Naaa – N-acylethanolamine-hydrolyzing acid amidase in Rattus norvegicus [Q5KTC7]

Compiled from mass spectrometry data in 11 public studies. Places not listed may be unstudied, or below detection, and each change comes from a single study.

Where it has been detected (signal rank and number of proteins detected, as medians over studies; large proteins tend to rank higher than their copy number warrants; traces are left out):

• medial prefrontal cortex [rank 230 of 4500 (1 study)]
• spleen [rank 1000 of 2600 (1 study)]
• NR8383 macrophages [rank 760 of 1300 (1 study)]
• lung [rank 1600 of 5100 (3 studies, 1200 to 1900)]
• NR8383 cells [rank 2000 of 6000 (1 study)]
• spinal cord [rank 2800 of 6900 (2 studies, 1300 to 4200)]
• lateral septum [rank 2600 of 3800 (1 study)]
• neurointermediate lobe of pituitary [rank 5200 of 7800 (1 study)]

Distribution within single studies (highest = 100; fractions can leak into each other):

• lung 100, kidney 28

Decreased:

• angiotumoroid (tumor cells plus microvascular fragments) vs microvascular fragment spheroid, in angiotumoroids of primary rat breast tumor cells co-cultured with adipose-derived microvascular fragments in low-attachment culture vs spheroids of rat adipose-derived microvascular fragments grown in low-attachment culture: 3.9x (n=4)
• iE-DAP (24 h) vs untreated, in rat alveolar macrophage NR8383 cells: 1.7x (n=4)

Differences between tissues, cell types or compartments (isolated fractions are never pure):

• lung vs kidney, in Rattus norvegicus: 3.3x higher (n=4)